Proteasome subunit beta (PSB2) in Salmo salar [B5XFU2]

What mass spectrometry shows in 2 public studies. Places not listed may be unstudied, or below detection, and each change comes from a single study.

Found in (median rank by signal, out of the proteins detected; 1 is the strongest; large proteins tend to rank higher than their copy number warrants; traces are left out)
telencephalon	no. 390 of 9700 (1 study)
cerebellum	no. 500 of 9300 (1 study)
optic tectum	no. 600 of 9400 (1 study)
pituitary gland	no. 660 of 9400 (1 study)
medulla oblongata	no. 900 of 9100 (1 study)
skin mucus	no. 390 of 860 (1 study)